Lipids in human donor kidney biopsies after normothermic machine perfusion with packed red blood cell perfusate

Human kidneys judged unsuitable for transplantation were kept functioning outside the body by normothermic machine perfusion, in which the organ is held at body temperature and perfused with an oxygen-carrying, blood-based solution. This group received a perfusate made from packed red blood cells rather than whole blood, and one kidney in it was also given the loop diuretic furosemide. Core needle biopsies were snap-frozen and profiled by reversed-phase lipidomics in negative ion mode.

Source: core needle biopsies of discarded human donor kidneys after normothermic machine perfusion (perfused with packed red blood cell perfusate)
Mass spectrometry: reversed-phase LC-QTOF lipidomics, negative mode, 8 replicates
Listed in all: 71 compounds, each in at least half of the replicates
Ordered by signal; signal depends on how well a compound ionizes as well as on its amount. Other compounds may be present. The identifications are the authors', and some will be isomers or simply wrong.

PE 38:4; PE P-36:4 or PE O-36:5; Cer 42:1;O2; PE 36:4; Cer 34:1;O2; SM 34:1;O2; PE P-38:4 or PE O-38:5; Cer 42:2; FA 18:1; FA 20:4; PC 36:4; PE O-38:6; PE 36:2; FA 18:2; PE 34:2; Cer 40:1;O2; SM 42:2; Cer 42:2;O2; PE 34:1; Cer 40:2;O2; Cer 36:1;O2; PE 36:3; PC 32:0; PC 36:2; Cer 38:1; PE O-34:2 or PE P-34:1; PC 38:4; PC 36:3; PC 36:1; PE 38:6.
SM 38:1;O2; Cer 41:1;O2; SM 42:2;O2; SM 36:1;O2; PC 38:5; GlcCer 40:1;O2; SM 42:3;O2; GlcCer 42:1;O2; SM 34:2;O2; Cer 34:0;O2; PE O-40:7; SM 32:1;O2; SM 41:1;O2; Cer 34:2;O2; FA 22:6; PE O-36:2 or PE P-36:1; PC 34:0; PE O-34:2; Cer 32:1;O2; PC 32:1; PC 38:6; PC P-36:4 or PC O-36:5; GlcCer 42:2; Cer 33:1;O2; SM 40:2;O2; SM 33:1;O2; PC 38:3; FA 16:1; FA 20:1; Cer 42:0;O2.
GlcCer 38:1;O2; PE O-40:6 or PE P-40:5; PC 35:4; PC 32:2; FA 20:2; Cer 39:1;O2; PC P-36:3 or PC O-36:4; SM 39:1;O2; PE O-40:4; Cer 44:1;O2; LPC 16:0.

Ethanolamine phospholipids lead the list, including the arachidonate-type PE 38:4 and ether-linked or plasmalogen PE species, followed by ceramides and sphingomyelins. Negative mode favours ions that carry charge readily, such as PE and free fatty acids, so the order reflects signal strength rather than relative amounts, and choline lipids are likely under-represented. The biopsies contain perfusate, so red-cell membrane lipids may contribute alongside renal tissue.